Polar metabolites in human K562 cells grown in low versus standard folic acid

Human K562 erythroleukaemia cells were grown for 6 days in RPMI containing either 100 nM folic acid, a mild depletion, or the standard 2000 nM, both with drug vehicle. Tetrahydrofolate derived from folic acid supplies one-carbon units for two formyl-transfer steps of de novo purine synthesis and for the conversion of dUMP to thymidylate. Polar metabolites were measured by targeted HILIC LC-MS.

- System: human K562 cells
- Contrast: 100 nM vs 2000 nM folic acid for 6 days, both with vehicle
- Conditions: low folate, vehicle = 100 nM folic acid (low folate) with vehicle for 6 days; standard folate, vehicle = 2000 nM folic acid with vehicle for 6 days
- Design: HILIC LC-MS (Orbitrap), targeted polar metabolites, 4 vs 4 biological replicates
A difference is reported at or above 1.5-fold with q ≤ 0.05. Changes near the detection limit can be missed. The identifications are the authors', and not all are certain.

Of 107 compounds tested, 18 were higher and 18 lower in “low folate, vehicle” than in “standard folate, vehicle”.

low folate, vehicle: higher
compound	fold_change	consistent_replicates
Phosphoethanolamine	14-fold	4/4
Ribose 1-phosphate	9.7-fold	4/4
AICAR	8.2-fold	4/4
Glycineamide ribonucleotide	3.7-fold	4/4
Phosphoserine	3.5-fold	4/4
Sedoheptulose 7-phosphate	2.8-fold	4/4
Taurine	2.6-fold	4/4
Phosphocreatine	2.6-fold	4/4
myo-Inositol	2.3-fold	4/4
CAR 5:0	2.3-fold	4/4
Mannose	2.2-fold	4/4
Sorbitol	1.9-fold	4/4
Creatine	1.7-fold	4/4
Alanine	1.7-fold	4/4
Cysteic acid	1.7-fold	4/4
Sarcosine	1.6-fold	4/4
2,3-Bisphosphoglyceric acid	1.5-fold	4/4

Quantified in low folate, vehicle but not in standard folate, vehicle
name	replicates_detected
dUMP	4/4

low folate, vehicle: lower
compound	fold_change	consistent_replicates
Choline	8.1-fold	3/3
Glycerophosphocholine	6.1-fold	4/4
Orotic acid	5.3-fold	4/4
N-Acetylglutamic acid	3.7-fold	4/4
Lactic acid	3.1-fold	4/4
Phosphocholine	2.4-fold	4/4
Palmitic acid	2.3-fold	4/4
GDP	1.9-fold	4/4
GMP	1.9-fold	4/4
Dihydroxyacetone phosphate	1.9-fold	4/4
Succinic acid	1.7-fold	4/4
GTP	1.7-fold	4/4
CMP	1.7-fold	4/4
6-Phosphogluconic acid	1.6-fold	4/4
dATP	1.6-fold	4/4
Pyruvic acid	1.6-fold	4/4
N-Acetylphenylalanine	1.5-fold	4/4
ATP	1.5-fold	4/4

AICAR and glycineamide ribonucleotide, intermediates that sit just before the folate-dependent steps of purine synthesis, rise 8.2-fold and 3.7-fold in low folate. dUMP was detected only in low-folate cells, which fits thymidylate synthase's need for methylene-tetrahydrofolate. Choline and glycerophosphocholine fall sharply while phosphoethanolamine rises.